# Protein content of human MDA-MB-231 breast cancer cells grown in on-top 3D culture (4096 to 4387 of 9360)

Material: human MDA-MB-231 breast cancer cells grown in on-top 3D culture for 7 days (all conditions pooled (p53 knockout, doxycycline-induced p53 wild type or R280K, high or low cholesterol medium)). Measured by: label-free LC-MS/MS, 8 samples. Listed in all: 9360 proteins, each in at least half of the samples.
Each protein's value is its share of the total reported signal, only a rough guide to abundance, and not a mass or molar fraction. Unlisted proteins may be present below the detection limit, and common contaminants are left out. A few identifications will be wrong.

Oligophrenin-1 (OPHN1): 18 ppm; Phospholipid phosphatase 1 (PLPP1): 18 ppm; YTH domain-containing family protein 2 (YTHDF2): 18 ppm; ATP synthase subunit s, mitochondrial (DMAC2L): 18 ppm; Ubiquilin-2 (UBQLN2): 18 ppm; Nectin-3 (NECTIN3): 18 ppm; Peroxisomal targeting signal 1 receptor (PEX5): 18 ppm; Calmodulin-regulated spectrin-associated protein 2 (CAMSAP2): 18 ppm; Mitochondrial ubiquitin ligase activator of NFKB 1 (MUL1): 18 ppm; Thioredoxin, mitochondrial (TXN2): 18 ppm; Acyl-coenzyme A diphosphatase FITM2 (FITM2): 18 ppm; Mitochondrial ribosome-associated GTPase 1 (MTG1): 18 ppm; DCN1-like protein 1 (DCUN1D1): 18 ppm; Centrosomal protein of 97 kDa (CEP97): 18 ppm; CBP80/20-dependent translation initiation factor (CTIF): 18 ppm; Arpin (ARPIN): 18 ppm; Discoidin, CUB and LCCL domain-containing protein 2 (DCBLD2): 18 ppm; Protein diaphanous homolog 3 (DIAPH3): 18 ppm; Glutamyl-tRNA(Gln) amidotransferase subunit B, mitochondrial (GATB): 18 ppm; Guanine nucleotide-binding protein G(i) subunit alpha-1 (GNAI1): 18 ppm; Conserved oligomeric Golgi complex subunit 6 (COG6): 18 ppm; Paired amphipathic helix protein Sin3b (SIN3B): 18 ppm; BRISC complex subunit Abraxas 2 (ABRAXAS2): 18 ppm.
Rab GTPase-binding effector protein 1 (RABEP1): 18 ppm; Regulator of G-protein signaling 10 (RGS10): 18 ppm; Receptor expression-enhancing protein 4 (REEP4): 18 ppm; Mitochondrial Rho GTPase 1 (RHOT1): 18 ppm; Deubiquitinase OTUD6B (OTUD6B): 18 ppm; 2-aminoethanethiol dioxygenase (ADO): 18 ppm; Copper homeostasis protein cutC homolog (CUTC): 18 ppm; Phytanoyl-CoA dioxygenase domain-containing protein 1 (PHYHD1): 18 ppm; E3 ubiquitin-protein ligase TRIM47 (TRIM47): 18 ppm; Mitochondrial fission factor (MFF): 18 ppm; Sorting nexin-33 (SNX33): 18 ppm; Ephrin-B2 (EFNB2): 18 ppm; Mediator of RNA polymerase II transcription subunit 18 (MED18): 18 ppm; Protein EVI2B (EVI2B): 18 ppm; Large ribosomal subunit protein uL14m (MRPL14): 18 ppm; Protein misato homolog 1 (MSTO1): 18 ppm; E3 ubiquitin-protein ligase RNF181 (RNF181): 18 ppm; Zinc finger FYVE domain-containing protein 26 (ZFYVE26): 18 ppm; Histone-lysine N-methyltransferase 2B (KMT2B): 18 ppm; RNA-binding region-containing protein 3 (RNPC3): 18 ppm; DnaJ homolog subfamily B member 4 (DNAJB4): 18 ppm; DnaJ homolog subfamily C member 15 (DNAJC15): 18 ppm; Apoptotic protease-activating factor 1 (APAF1): 18 ppm.
RNA polymerase II elongation factor ELL (ELL): 18 ppm; Isoamyl acetate-hydrolyzing esterase 1 homolog (IAH1): 18 ppm; PITH domain-containing protein 1 (PITHD1): 18 ppm; Muskelin (MKLN1): 18 ppm; Disintegrin and metalloproteinase domain-containing protein 15 (ADAM15): 18 ppm; Nuclear receptor-binding protein (NRBP1): 18 ppm; Uracil-DNA glycosylase (UNG): 18 ppm; Zinc finger C3HC-type protein 1 (ZC3HC1): 18 ppm; Latexin (LXN): 18 ppm; Phosphorylase b kinase regulatory subunit beta (PHKB): 18 ppm; Myotubularin-related protein 12 (MTMR12): 18 ppm; Ribosome-releasing factor 2, mitochondrial (GFM2): 18 ppm; Tumor necrosis factor receptor type 1-associated DEATH domain protein (TRADD): 18 ppm; 5'-AMP-activated protein kinase subunit beta-1 (PRKAB1): 18 ppm; ADP-ribosylation factor 1 (ARF1): 18 ppm; Ubiquitin carboxyl-terminal hydrolase 4 (USP4): 18 ppm; ARF GTPase-activating protein GIT1 (GIT1): 18 ppm; TOX high mobility group box family member 4 (TOX4): 18 ppm; Arrestin-C (ARR3): 18 ppm; Poliovirus receptor (PVR): 18 ppm; Quinone oxidoreductase-like protein 1 (CRYZL1): 18 ppm; Pterin-4-alpha-carbinolamine dehydratase 2 (PCBD2): 18 ppm; Type 1 phosphatidylinositol 4,5-bisphosphate 4-phosphatase (PIP4P1): 18 ppm.
Ubiquitin domain-containing protein UBFD1 (UBFD1): 18 ppm; Tudor-interacting repair regulator protein (NUDT16L1): 18 ppm; NF-kappa-B inhibitor epsilon (NFKBIE): 18 ppm; Bromodomain-containing protein 8 (BRD8): 18 ppm; Protein phosphatase inhibitor 2 (PPP1R2): 18 ppm; Dynein axonemal assembly factor 10 (DNAAF10): 18 ppm; Zinc finger protein 609 (ZNF609): 18 ppm; Ashwin (C2orf49): 18 ppm; Disheveled-associated activator of morphogenesis 2 (DAAM2): 18 ppm; 2-oxoadipate dehydrogenase complex component E1 (DHTKD1): 18 ppm; Nuclear receptor subfamily 2 group C member 2 (NR2C2): 18 ppm; Rho-related GTP-binding protein RhoB (RHOB): 18 ppm; Condensin-2 complex subunit D3 (NCAPD3): 18 ppm; Protein odr-4 homolog (ODR4): 18 ppm; HCLS1-associated protein X-1 (HAX1): 18 ppm; Trafficking protein particle complex subunit 6B (TRAPPC6B): 17 ppm; Apoptosis-associated speck-like protein containing a CARD (PYCARD): 17 ppm; Liprin-beta-2 (PPFIBP2): 17 ppm; eEF1A lysine and N-terminal methyltransferase (METTL13): 17 ppm; Leucine-rich repeat-containing protein 1 (LRRC1): 17 ppm; Vacuolar-sorting protein SNF8 (SNF8): 17 ppm; Selenocysteine lyase (SCLY): 17 ppm; Telomere length regulation protein TEL2 homolog (TELO2): 17 ppm.
H(+)/Cl(-) exchange transporter 7 (CLCN7): 17 ppm; Phytanoyl-CoA dioxygenase, peroxisomal (PHYH): 17 ppm; U3 small nucleolar ribonucleoprotein protein IMP3 (IMP3): 17 ppm; Protein ENL (MLLT1): 17 ppm; Nuclear factor related to kappa-B-binding protein (NFRKB): 17 ppm; Cytochrome c oxidase subunit 7C, mitochondrial (COX7C): 17 ppm; E3 ubiquitin-protein ligase MIB1 (MIB1): 17 ppm; A-kinase anchor protein 10, mitochondrial (AKAP10): 17 ppm; Nucleolar and spindle-associated protein 1 (NUSAP1): 17 ppm; ADP-ribose pyrophosphatase, mitochondrial (NUDT9): 17 ppm; Beta-1,4-galactosyltransferase 7 (B4GALT7): 17 ppm; Guanidinoacetate N-methyltransferase (GAMT): 17 ppm; Bridge-like lipid transfer protein family member 3A (BLTP3A): 17 ppm; Protein ARK2N (ARK2N): 17 ppm; Etoposide-induced protein 2.4 homolog (EI24): 17 ppm; Cytoplasmic dynein 2 heavy chain 1 (DYNC2H1): 17 ppm; Rab9 effector protein with kelch motifs (RABEPK): 17 ppm; Mitochondrial import inner membrane translocase subunit Tim10 B (TIMM10B): 17 ppm; Coiled-coil domain-containing protein 80 (CCDC80): 17 ppm; 6-phosphofructo-2-kinase/fructose-2,6-bisphosphatase 2 (PFKFB2): 17 ppm; Up-regulator of cell proliferation (URGCP): 17 ppm; Rho GTPase-activating protein 32 (ARHGAP32): 17 ppm; Small ribosomal subunit protein uS14m (MRPS14): 17 ppm.
Pre-mRNA-splicing factor ISY1 homolog (ISY1): 17 ppm; Fragile X messenger ribonucleoprotein 1 (FMR1): 17 ppm; Cdc42 effector protein 1 (CDC42EP1): 17 ppm; TGF-beta receptor type-1 (TGFBR1): 17 ppm; Corrinoid adenosyltransferase MMAB (MMAB): 17 ppm; Myomegalin (PDE4DIP): 17 ppm; Carbonic anhydrase 13 (CA13): 17 ppm; Disks large-associated protein 4 (DLGAP4): 17 ppm; Peroxisomal ATPase PEX6 (PEX6): 17 ppm; Peptidyl-prolyl cis-trans isomerase C (PPIC): 17 ppm; Ribonuclease H2 subunit A (RNASEH2A): 17 ppm; SLIT-ROBO Rho GTPase-activating protein 1 (SRGAP1): 17 ppm; General transcription factor 3C polypeptide 1 (GTF3C1): 17 ppm; Cyclin-dependent kinase 4 (CDK4): 17 ppm; Small ribosomal subunit protein bS18m (MRPS18C): 17 ppm; Striatin-4 (STRN4): 17 ppm; Methylglutaconyl-CoA hydratase, mitochondrial (AUH): 17 ppm; Volume-regulated anion channel subunit LRRC8E (LRRC8E): 17 ppm; Chronophin (PDXP): 17 ppm; Transmembrane and coiled-coil domain protein 3 (TMCC3): 17 ppm; RanBP-type and C3HC4-type zinc finger-containing protein 1 (RBCK1): 17 ppm; Amyloid-beta A4 precursor protein-binding family A member 2 (APBA2): 17 ppm; Starch-binding domain-containing protein 1 (STBD1): 17 ppm.
Uncharacterized protein C19orf47 (C19orf47): 17 ppm; Kinesin-associated protein 3 (KIFAP3): 17 ppm; CUGBP Elav-like family member 1 (CELF1): 17 ppm; Kinetochore-associated protein NSL1 homolog (NSL1): 17 ppm; Pannexin-1 (PANX1): 17 ppm; Low-density lipoprotein receptor-related protein 10 (LRP10): 17 ppm; Fatty acid desaturase 3 (FADS3): 17 ppm; ADP-ribosylation factor-like protein 6-interacting protein 1 (ARL6IP1): 17 ppm; Superkiller complex protein 2 (SKIC2): 17 ppm; Late secretory pathway protein AVL9 homolog (AVL9): 17 ppm; mRNA-capping enzyme (RNGTT): 17 ppm; Calmegin (CLGN): 17 ppm; Probable JmjC domain-containing histone demethylation protein 2C (JMJD1C): 17 ppm; Secernin-2 (SCRN2): 17 ppm; Neuropilin-2 (NRP2): 17 ppm; Polypeptide N-acetylgalactosaminyltransferase 10 (GALNT10): 17 ppm; Integrator complex subunit 8 (INTS8): 17 ppm; Phosphatidylinositol 4-phosphate 5-kinase type-1 alpha (PIP5K1A): 17 ppm; H(+)/Cl(-) exchange transporter 6 (CLCN6): 17 ppm; Nuclear receptor-binding protein 2 (NRBP2): 17 ppm; Interleukin-1 receptor accessory protein (IL1RAP): 17 ppm; Limb region 1 protein homolog (LMBR1): 17 ppm; Pseudouridylate synthase RPUSD2 (RPUSD2): 17 ppm.
Nebulette (NEBL): 17 ppm; HAUS augmin-like complex subunit 6 (HAUS6): 17 ppm; Ras-related protein Rab-3A (RAB3A): 17 ppm; Tudor domain-containing protein 3 (TDRD3): 17 ppm; TGF-beta-activated kinase 1 and MAP3K7-binding protein 1 (TAB1): 17 ppm; Trans-Golgi network integral membrane protein 2 (TGOLN2): 17 ppm; Protein arginine methyltransferase NDUFAF7, mitochondrial (NDUFAF7): 17 ppm; Transmembrane protein 41A (TMEM41A): 17 ppm; Secretory carrier-associated membrane protein 2 (SCAMP2): 17 ppm; Metastasis-associated protein MTA3 (MTA3): 17 ppm; H/ACA ribonucleoprotein complex subunit 3 (NOP10): 17 ppm; FERM domain-containing protein 6 (FRMD6): 17 ppm; Zinc finger C3H1 domain-containing protein (ZFC3H1): 17 ppm; Activating signal cointegrator 1 (TRIP4): 17 ppm; YTH domain-containing family protein 1 (YTHDF1): 17 ppm; Hexokinase HKDC1 (HKDC1): 17 ppm; Acyl-CoA-binding domain-containing protein 6 (ACBD6): 17 ppm; Solute carrier family 38 member 10 (SLC38A10): 17 ppm; STING ER exit protein (STEEP1): 17 ppm; Protein zwilch homolog (ZWILCH): 17 ppm; Oxidation resistance protein 1 (OXR1): 17 ppm; Protein LSM14 homolog A (LSM14A): 17 ppm; HEAT repeat-containing protein 5B (HEATR5B): 17 ppm.
Frataxin, mitochondrial (FXN): 17 ppm; Histamine N-methyltransferase (HNMT): 17 ppm; Thioredoxin reductase 2, mitochondrial (TXNRD2): 17 ppm; Protein Smaug homolog 2 (SAMD4B): 17 ppm; Myotubularin-related protein 13 (SBF2): 17 ppm; Dedicator of cytokinesis protein 2 (DOCK2): 17 ppm; Golgin subfamily A member 1 (GOLGA1): 17 ppm; Transcriptional repressor NF-X1 (NFX1): 17 ppm; TELO2-interacting protein 1 homolog (TTI1): 17 ppm; Lymphoid-specific helicase (HELLS): 17 ppm; [F-actin]-monooxygenase MICAL3 (MICAL3): 17 ppm; Galectin-8 (LGALS8): 17 ppm; Zinc finger CCHC domain-containing protein 17 (ZCCHC17): 16 ppm; Selenoprotein S (SELENOS): 16 ppm; Polyglutamine-binding protein 1 (PQBP1): 16 ppm; DNA polymerase delta subunit 3 (POLD3): 16 ppm; Bridging integrator 3 (BIN3): 16 ppm; Ubiquilin-1 (UBQLN1): 16 ppm; LYR motif-containing protein 4 (LYRM4): 16 ppm; Transcriptional regulator protein Pur-beta (PURB): 16 ppm; Threonylcarbamoyl-AMP synthase (YRDC): 16 ppm; RalBP1-associated Eps domain-containing protein 1 (REPS1): 16 ppm; Cytochrome c oxidase assembly protein COX16 homolog, mitochondrial (COX16): 16 ppm.
Ubiquitin carboxyl-terminal hydrolase 3 (USP3): 16 ppm; Transmembrane protein 9B (TMEM9B): 16 ppm; Dysferlin (DYSF): 16 ppm; Condensin-2 complex subunit G2 (NCAPG2): 16 ppm; Voltage-dependent calcium channel subunit alpha-2/delta-1 (CACNA2D1): 16 ppm; Importin subunit alpha-5 (KPNA1): 16 ppm; Dephospho-CoA kinase domain-containing protein (DCAKD): 16 ppm; Progesterone-induced-blocking factor 1 (PIBF1): 16 ppm; Trafficking protein particle complex subunit 10 (TRAPPC10): 16 ppm; Histone-lysine N-methyltransferase SETDB1 (SETDB1): 16 ppm; Bridge-like lipid transfer protein family member 3B (BLTP3B): 16 ppm; Nucleolus and neural progenitor protein (NEPRO): 16 ppm; Adenosine 5'-monophosphoramidase HINT2 (HINT2): 16 ppm; Serum paraoxonase/arylesterase 2 (PON2): 16 ppm; Serine palmitoyltransferase 3 (SPTLC3): 16 ppm; E3 ubiquitin-protein ligase Hakai (CBLL1): 16 ppm; Phospholipid scramblase 1 (PLSCR1): 16 ppm; Tetratricopeptide repeat protein 17 (TTC17): 16 ppm; Probable ribosome biogenesis protein RLP24 (RSL24D1): 16 ppm; Inositol 1,4,5-trisphosphate-gated calcium channel ITPR1 (ITPR1): 16 ppm; [Pyruvate dehydrogenase (acetyl-transferring)] kinase isozyme 2, mitochondrial (PDK2): 16 ppm; Volume-regulated anion channel subunit LRRC8D (LRRC8D): 16 ppm; Serine/threonine-protein kinase RIO3 (RIOK3): 16 ppm.
NF-kappa-B essential modulator (IKBKG): 16 ppm; MARVEL domain-containing protein 2 (MARVELD2): 16 ppm; S-adenosylhomocysteine hydrolase-like protein 1 (AHCYL1): 16 ppm; Protein TASOR 2 (TASOR2): 16 ppm; Iron-sulfur cluster assembly 2 homolog, mitochondrial (ISCA2): 16 ppm; HEAT repeat-containing protein 5A (HEATR5A): 16 ppm; Exportin-6 (XPO6): 16 ppm; Ubiquitin carboxyl-terminal hydrolase 25 (USP25): 16 ppm; Osteoclast-stimulating factor 1 (OSTF1): 16 ppm; Serine/threonine-protein kinase D2 (PRKD2): 16 ppm; DNA-directed RNA polymerase III subunit RPC4 (POLR3D): 16 ppm; Pre-mRNA-splicing factor SLU7 (SLU7): 16 ppm; Kinetochore protein Spc24 (SPC24): 16 ppm; Eukaryotic peptide chain release factor GTP-binding subunit ERF3B (GSPT2): 16 ppm; HCLS1-binding protein 3 (HS1BP3): 16 ppm; Bifunctional heparan sulfate N-deacetylase/N-sulfotransferase 2 (NDST2): 16 ppm; Dickkopf-related protein 1 (DKK1): 16 ppm; Ubiquitin thioesterase otulin (OTULIN): 16 ppm; Serine/arginine-rich splicing factor 4 (SRSF4): 16 ppm; Forkhead box protein K2 (FOXK2): 16 ppm; Amyloid beta precursor protein binding family B member 2 (APBB2): 16 ppm; DNA primase small subunit (PRIM1): 16 ppm; Pleckstrin homology domain-containing family F member 1 (PLEKHF1): 16 ppm.
F-box only protein 2 (FBXO2): 16 ppm; ADAMTS-like protein 1 (ADAMTSL1): 16 ppm; Sex comb on midleg-like protein 2 (SCML2): 16 ppm; Partner of Y14 and mago (PYM1): 16 ppm; Peptidyl-prolyl cis-trans isomerase FKBP10 (FKBP10): 16 ppm; TraB domain-containing protein (TRABD): 16 ppm; Polyamine-transporting ATPase 13A3 (ATP13A3): 16 ppm; Nucleolar protein 9 (NOP9): 16 ppm; Bromodomain and PHD finger-containing protein 3 (BRPF3): 16 ppm; DNA polymerase subunit gamma-2 (POLG2): 16 ppm; Small ribosomal subunit protein uS12m (MRPS12): 16 ppm; Zinc finger protein 592 (ZNF592): 16 ppm; Phosducin-like protein (PDCL): 16 ppm; Ubiquitin carboxyl-terminal hydrolase 13 (USP13): 16 ppm; Zinc finger MYND domain-containing protein 11 (ZMYND11): 16 ppm; DNA topoisomerase 3-beta-1 (TOP3B): 16 ppm; Adenylate cyclase type 9 (ADCY9): 16 ppm; Ubiquitin-conjugating enzyme E2 T (UBE2T): 16 ppm; Platelet factor 4 (PF4): 16 ppm; COMM domain-containing protein 3 (COMMD3): 16 ppm; Tetraspanin-14 (TSPAN14): 16 ppm; Intraflagellar transport protein 74 homolog (IFT74): 16 ppm; Angio-associated migratory cell protein (AAMP): 16 ppm.
Acyl carrier protein, mitochondrial (NDUFAB1): 16 ppm; Transmembrane and ubiquitin-like domain-containing protein 1 (TMUB1): 16 ppm; Glucose 1,6-bisphosphate synthase (PGM2L1): 16 ppm; Copper-transporting ATPase 1 (ATP7A): 16 ppm; GTPase KRas (KRAS): 16 ppm; Golgi reassembly-stacking protein 2 (GORASP2): 16 ppm; Ribosome-recycling factor, mitochondrial (MRRF): 16 ppm; DNA-directed RNA polymerase III subunit RPC6 (POLR3F): 16 ppm; UPF0598 protein C8orf82 (C8orf82): 16 ppm; Transcription initiation factor TFIID subunit 5 (TAF5): 16 ppm; CKLF-like MARVEL transmembrane domain-containing protein 6 (CMTM6): 16 ppm; Ecotropic viral integration site 5 protein homolog (EVI5): 16 ppm; RAD50-interacting protein 1 (RINT1): 16 ppm; Regulator of nonsense transcripts 3B (UPF3B): 16 ppm; Toll-interacting protein (TOLLIP): 16 ppm; 3-hydroxy-3-methylglutaryl-coenzyme A reductase (HMGCR): 16 ppm.